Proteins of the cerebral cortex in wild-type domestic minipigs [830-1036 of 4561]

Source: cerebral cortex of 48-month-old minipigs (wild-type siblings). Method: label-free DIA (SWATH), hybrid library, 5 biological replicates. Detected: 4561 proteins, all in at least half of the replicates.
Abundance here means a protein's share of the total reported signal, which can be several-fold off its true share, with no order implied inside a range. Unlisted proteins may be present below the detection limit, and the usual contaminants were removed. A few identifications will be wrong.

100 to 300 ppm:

| gene | accession | protein |
| --- | --- | --- |
| A0A287A608 | A0A287A608 |  |
| A0A8W4FC15 | A0A8W4FC15 | Ig-like domain-containing protein |
| ABHD10 | A0A287AL53 | Palmitoyl-protein thioesterase ABHD10, mitochondrial |
| ABHD11 | F1RJM8 | sn-1-specific diacylglycerol lipase ABHD11 |
| ACADS | P79273 | Short-chain specific acyl-CoA dehydrogenase, mitochondrial |
| ACTR1A | F2Z5G5 | Alpha-centractin |
| ACY1 | P37111 | Aminoacylase-1 |
| ADAM22 | A0A287BHK8 | ADAM metallopeptidase domain 22 |
| AFG3L2 | A0A8W4F7C8 | AFG3 like matrix AAA peptidase subunit 2 |
| AHSA1 | A0A4X1T4G7 | Activator of 90 kDa heat shock protein ATPase homolog 1 |
| AIFM1 | F1RTH3 | Apoptosis-inducing factor 1, mitochondrial |
| ALDH1L1 | A0A286ZYU8 | 10-formyltetrahydrofolate dehydrogenase |
| ALDH1L2 | F1SG41 | 10-formyltetrahydrofolate dehydrogenase |
| AP1M1 | A0A287AHA6 | AP-1 complex subunit mu-1 |
| APMAP | A0A287A6K7 | Adipocyte plasma membrane-associated protein |
| APP | P79307 | Amyloid-beta precursor protein |
| AQP4 | A0A287AVU9 | Aquaporin-4 |
| ARRB1 | A0A286ZND1 | Beta-arrestin-1 |
| ATP2B3 | A0A5K1VCX5 | Calcium-transporting ATPase |
| ATP5MK | A0A4X1TQQ5 | ATP synthase membrane subunit k |
| ATP6V1G1 | A0A4X1UZN2 | V-type proton ATPase subunit G |
| BLVRA | A0A480V8U1 | Biliverdin reductase A |
| CAB39 | F1SMX5 | Calcium-binding protein 39 |
| CALU | A0A4X1W0N3 | Calumenin |
| CAPN2 | A0A5G2QPE1 | Calpain-2 catalytic subunit |
| CARS1 | A0A5G2QAK4 | Cysteine--tRNA ligase, cytoplasmic |
| CHGB | Q9GLG4 | Secretogranin-1 |
| CLIP1 | A0A287B7U5 | CAP-Gly domain containing linker protein 1 |
| CNN3 | A0A5G2QAL2 | Calponin |
| CNTN2 | A0A287BG37 | Contactin-3 |
| COPB1 | F1S982 | Coatomer subunit beta |
| COPE | F1S7E1 | Coatomer subunit epsilon |
| COPS2 | A0A5K1ULP5 | COP9 signalosome complex subunit 2 |
| COPS5 | A0A287A976 | COP9 signalosome complex subunit 5 |
| CPLX1 | A0A8D1UX60 | Complexin-1 |
| CRKL | A0A4X1UYQ0 | Crk-like protein |
| CSNK2A1 | A0A4X1SPI6 | Casein kinase II subunit alpha |
| CTNND2 | A0A5G2QHN8 | Catenin delta 2 |
| CUL3 | A0A287A2J9 | Cullin-3 |
| CUTA | A0A4X1TB30 | Protein CutA |
| CYB5R3 | P83686 | NADH-cytochrome b5 reductase 3 |
| CYRIB | A0A8D0HXM4 | CYFIP related Rac1 interactor B |
| DCLK2 | A0A286ZZZ6 | Serine/threonine-protein kinase DCLK2 |
| DCTN3 | F1SEC0 | Dynactin subunit 3 |
| DCXR | A0A286ZQ44 | L-xylulose reductase |
| DHX9 | K7GND3 | ATP-dependent RNA helicase A |
| DST | A0A286ZPP2 | Dystonin |
| DYNC1LI2 | A0A287BSZ9 | Dynein light intermediate chain |
| EHD1 | A0A5G2RHH2 | EH domain-containing protein 1 |
| EIF2S1 | P20460 | Eukaryotic translation initiation factor 2 subunit 1 |
| EIF3A | F1S4P6 | Eukaryotic translation initiation factor 3 subunit A |
| EIF4B | A0A287AT83 | Eukaryotic translation initiation factor 4B |
| EIF4G1 | A0A287B9M9 | Eukaryotic translation initiation factor 4 gamma 1 |
| EIF4H | I3LRD5 | Eukaryotic translation initiation factor 4H |
| EIF5 | A0A287A7Q7 | Eukaryotic translation initiation factor 5 |
| ELOB | F1SUG4 | Elongin-B |
| ENSA | A0A8D1KJQ7 | Alpha-endosulfine |
| ERP44 | B6CVD6 | Endoplasmic reticulum resident protein 44 |
| EZR | F1SB42 | Ezrin |
| FIS1 | A0A4X1UIB2 | Mitochondrial fission 1 protein |
| FUS | K7GSY7 | RNA-binding protein FUS |
| G3BP2 | I3LPH5 | Ras GTPase-activating protein-binding protein 2 |
| GABARAPL2 | A0A8W4FN23 | Gamma-aminobutyric acid receptor-associated protein-like 2 |
| GALK1 | F1RVY7 | Galactokinase |
| GDAP1 | F1RWK1 | Ganglioside-induced differentiation-associated protein 1 |
| GET3 | A0A8D1SZ54 | Guided entry of tail-anchored proteins factor 3, ATPase |
| GLRX | P12309 | Glutaredoxin-1 |
| GLRX3 | A0A5G2RBM6 | Glutaredoxin 3 |
| GMPS | A0A286ZY37 | GMP synthase [glutamine-hydrolyzing] |
| GNA11 | Q2XSV9 | Guanine nucleotide-binding protein subunit alpha-11 |
| GNAI1 | F1SB90 | Guanine nucleotide-binding protein G(i) subunit alpha-1 |
| GNAQ | Q2PKF4 | Guanine nucleotide-binding protein G(q) subunit alpha |
| GNL1 | I7GF95 | Guanine nucleotide-binding protein-like 1 |
| GPS1 | A0A287AAK1 | COP9 signalosome complex subunit 1 |
| GPSM1 | A0A5G2QBN4 | G-protein-signaling modulator 1 |
| GPX4 | P36968 | Phospholipid hydroperoxide glutathione peroxidase |
| GRIPAP1 | A0A287BFV8 | GRIP1 associated protein 1 |
| GSN | P20305 | Gelsolin |
| GSTA4 | A0A4X1TD81 | glutathione transferase |
| GSTO1 | Q9N1F5 | Glutathione S-transferase omega-1 |
| HAPLN2 | F1RP37 | Hyaluronan and proteoglycan link protein 2 |
| HARS1 | A0A8D2AAA4 | Histidine--tRNA ligase, cytoplasmic |
| HIBCH | A0A5G2QLF4 | 3-hydroxyisobutyryl-CoA hydrolase |
| HMGCS1 | F1SMG8 | Hydroxymethylglutaryl-CoA synthase |
| HNRNPA1 | A0A4X1W4Q9 | Heteroous nuclear ribonucleoprotein A1 |
| HNRNPD | F1RVC9 | Heterogeneous nuclear ribonucleoprotein D0 |
| HNRNPDL | A0A286ZYE7 | Heterogeneous nuclear ribonucleoprotein D-like |
| HOMER3 | F1S8D2 | Homer protein homolog 3 |
| HSD17B4 | I3LEF8 | Peroxisomal multifunctional enzyme type 2 |
| HSPA12B | A0A287A935 | Heat shock protein family A (Hsp70) member 12B |
| HTT | F1S8N5 | Huntingtin |
| IARS1 | I3LAT6 | Isoleucine--tRNA ligase, cytoplasmic |
| ILF3 | K7GL83 | Interleukin enhancer binding factor 3 |
| KHSRP | A0A287BLB3 | Far upstream element-binding protein 2 |
| KIF5B | F1RWC5 | Kinesin-like protein |
| KLC1 | F1S9W8 | Kinesin light chain |
| KTN1 | A0A480MFV9 | Kinectin |
| LARS1 | A0A5G2R6F2 | Leucine--tRNA ligase, cytoplasmic |
| LLGL1 | A0A8W4F7S8 | LLGL scribble cell polarity complex component 1 |
| LMNB2 | A0A287ADV8 | Lamin-B2 |
| LOC106510200 | A0A5G2R4D9 | Glutathione S-transferase |
| LRRC47 | A0A287AYY7 | Leucine-rich repeat-containing protein 47 |
| LSAMP | I3LEZ3 | Limbic system associated membrane protein |
| MADD | A0A287B9E9 | MAP kinase-activating death domain protein |
| ME2 | A0A5G2R7A1 | Malic enzyme |
| MPP2 | A0A287AGU8 | MAGUK p55 scaffold protein 2 |
| MT-ATP8 | Q35914 | ATP synthase F(0) complex subunit 8 |
| MX1 | A0A5G2QV15 | Interferon-induced GTP-binding protein Mx1 |
| MYH14 | I3LV99 | Myosin heavy chain 14 |
| MYL12B | F1SM78 | Myosin light chain 12B |
| NAP1L1 | F1SGD7 | Nucleosome assembly protein 1 like 1 |
| NAP1L4 | A0A481CQ30 | Nucleosome assembly protein 1-like 4 |
| NDUFA12 | F1SQP4 | NADH dehydrogenase [ubiquinone] 1 alpha subcomplex subunit 12 |
| NDUFA13 | A0A8D1NRT6 | NADH dehydrogenase [ubiquinone] 1 alpha subcomplex subunit 13 |
| NDUFA6 | F1SJP6 | NADH dehydrogenase [ubiquinone] 1 alpha subcomplex subunit 6 |
| NDUFA7 | A0A8W4F7N8 | NADH dehydrogenase [ubiquinone] 1 alpha subcomplex subunit 7 |
| NDUFB9 | A0A5G2QSA7 | NADH dehydrogenase [ubiquinone] 1 beta subcomplex subunit 9 |
| NDUFS8 | A0A287BDC0 | NADH dehydrogenase [ubiquinone] iron-sulfur protein 8, mitochondrial |
| NECAP1 | A0A5G2QG20 | Adaptin ear-binding coat-associated protein 1 |
| NEDD8 | A0A287AE63 | Ubiquitin-like protein NEDD8 |
| NIPSNAP2 | A0A287ABB8 | Nipsnap homolog 2 |
| NONO | A0A287BK25 | Non-POU domain-containing octamer-binding protein |
| NPM1 | I3LUP6 | Nucleophosmin |
| OGA | F1S8T6 | Protein O-GlcNAcase |
| P62802 | P62802 | Histone H4 |
| PCCA | P0DTA4 | Propionyl-CoA carboxylase alpha chain, mitochondrial |
| PDHX | A0A5G2QSG9 | Dihydrolipoamide acetyltransferase component of pyruvate dehydrogenase complex |
| PEPD | A0A5G2QM19 | Xaa-Pro dipeptidase |
| PFKL | A0A480K104 | ATP-dependent 6-phosphofructokinase |
| PGRMC2 | A0A8W4FA00 | Membrane-associated progesterone receptor component 1 |
| PIP4K2C | A0A4X1W5Z8 | Phosphatidylinositol 5-phosphate 4-kinase type-2 gamma |
| PITPNB | A0A5G2QMX1 | Phosphatidylinositol transfer protein beta isoform |
| PLXNA1 | A0A287A6D8 | Plexin-A1 |
| PLXNA4 | A0A480W7U2 | Plexin-A4 |
| PPM1F | F1RL04 | Protein phosphatase 1F |
| PPME1 | A0A5G2R744 | Protein phosphatase methylesterase 1 |
| PPP2R2A | Q29090 | Serine/threonine-protein phosphatase 2A 55 kDa regulatory subunit B alpha isoform |
| PPP2R5D | A5GFQ9 | Serine/threonine-protein phosphatase 2A 56 kDa regulatory subunit |
| PPP5C | F1RM25 | Serine/threonine-protein phosphatase |
| PRKCE | F1S5K7 | Protein kinase C epsilon type |
| PRKRA | A0A287A5I9 | Interferon-inducible double-stranded RNA-dependent protein kinase activator A |
| PRRT2 | I3LFE5 | Proline rich transmembrane protein 2 |
| PSD3 | A0A5G2QNH6 | Pleckstrin and Sec7 domain containing 3 |
| PSMB1 | A0A287BPP9 | Proteasome subunit beta |
| PSMB2 | A0A4X1VZE2 | Proteasome subunit beta |
| PSMB7 | A1XQU1 | Proteasome subunit beta type-7 |
| PSMC3 | A0A8W4FR49 | 26S proteasome regulatory subunit 6A |
| PSMC6 | A0A4X1W7V1 | 26S proteasome regulatory subunit 10B |
| PSMD3 | F1RXA7 | 26S proteasome non-ATPase regulatory subunit 3 |
| PTGDS | Q29095 | Prostaglandin-H2 D-isomerase |
| PTGR2 | A0A4X1TM83 | Prostaglandin reductase 2 |
| PTPN11 | A0A480LMF4 | Tyrosine-protein phosphatase non-receptor type |
| PTPN23 | A0A287AFP0 | Tyrosine-protein phosphatase non-receptor type 23 |
| PTPRD | A0A5G2R128 | Receptor-type tyrosine-protein phosphatase delta |
| RABGGTA | A5A779 | Geranylgeranyl transferase type-2 subunit alpha |
| RAC1 | A0A5G2QQK3 | small monomeric GTPase |
| RALB | I3LV17 | small monomeric GTPase |
| RAP1GAP | A0A287B5X0 | RAP1 GTPase activating protein |
| RAP1GAP2 | A0A286ZT30 | RAP1 GTPase activating protein 2 |
| RAP2A | A0A286ZUT3 | Ras-related protein Rap-2 |
| RARS1 | F1RR89 | Arginine--tRNA ligase, cytoplasmic |
| REEP5 | F1RLG5 | Receptor expression-enhancing protein |
| RGS6 | A0A286ZUE2 | Regulator of G protein signaling 6 |
| RGS7 | A0A287AM63 | Regulator of G protein signaling 7 |
| RPL6 | Q2YGT9 | Large ribosomal subunit protein eL6 |
| RPL7A | A0A287BM53 | 60S ribosomal protein L7a |
| RPS18 | P62272 | Small ribosomal subunit protein uS13 |
| RPS4X | A0A287B771 | 40S ribosomal protein S4 |
| RPS8 | F2Z5F5 | 40S ribosomal protein S8 |
| RPS9 | A0A4X1VNN9 | Small ribosomal subunit protein uS4 |
| RTRAF | A0A287B7A0 | RNA transcription, translation and transport factor protein |
| RUVBL1 | F1SPF6 | RuvB-like helicase |
| RUVBL2 | A0A481C216 | RuvB-like helicase |
| SCG2 | I3LUV5 | Secretogranin-2 |
| SCN2A | A0A286ZLY4 | Sodium channel protein |
| SERPINB1 | M3TYG7 | Leukocyte elastase inhibitor |
| SFPQ | A0A287A4F2 | Splicing factor proline and glutamine rich |
| SFXN3 | A0A8D0VN38 | Sidoreflexin |
| SGTA | A0A287A1V6 | Small glutamine-rich tetratricopeptide repeat-containing protein alpha |
| SH3GL3 | I3LPZ5 | SH3 domain containing GRB2 like 3, endophilin A3 |
| SMS | K7GLP9 | Spermine synthase |
| SNCG | A7YX24 | Gamma-synuclein |
| SNX12 | A0A286ZKH8 | Sorting nexin 12 |
| SRSF3 | A0A4X1SUA0 | Serine/arginine-rich splicing factor 3 |
| STAT1 | Q764M5 | Signal transducer and activator of transcription 1 |
| STOML2 | A0A4X1W169 | Stomatin-like protein 2, mitochondrial |
| SYNCRIP | A0A4X1VIP2 | Synaptotagmin binding cytoplasmic RNA interacting protein |
| SYNGR3 | F1RFB7 | Synaptogyrin |
| TBCA | F1S2G3 | Tubulin-specific chaperone A |
| TFG | A0A4X1UXG0 | Trafficking from ER to golgi regulator |
| TMOD1 | A0A4X1UDZ5 | Tropomodulin-1 |
| TUBA8 | A0A287BMB7 | Tubulin alpha chain |
| TWF2 | A0A5G2Q7I8 | Twinfilin actin binding protein 2 |
| TXNRD1 | A0A5G2RAB5 | Thioredoxin reductase 1, cytoplasmic |
| UBA6 | A0A287BRW8 | Ubiquitin-like modifier-activating enzyme 6 |
| UBE2O | A0A287B778 | (E3-independent) E2 ubiquitin-conjugating enzyme |
| UBR4 | F1SUQ5 | Ubiquitin protein ligase E3 component n-recognin 4 |
| UBXN6 | A0A287AXN7 | UBX domain-containing protein 6 |
| UCHL3 | A0A8D1PXM4 | Ubiquitin carboxyl-terminal hydrolase |
| UQCRFS1 | F1RNZ1 | Ubiquinol-cytochrome c reductase, Rieske iron-sulfur polypeptide 1 |
| UQCRH | F1S3W0 | Cytochrome b-c1 complex subunit 6 |
| USP9X | A0A287ACW6 | ubiquitinyl hydrolase 1 |
| VAMP1 | F1SL42 | Vesicle associated membrane protein 1 |
| VARS1 | A0A287BPW4 | Valine--tRNA ligase |
| WASF1 | A0A4X1V6V5 | Wiskott-Aldrich syndrome protein family member |
| WBP2 | I3LC26 | WW domain binding protein 2 |
| XPO1 | A0A4X1WBE0 | Exportin-1 |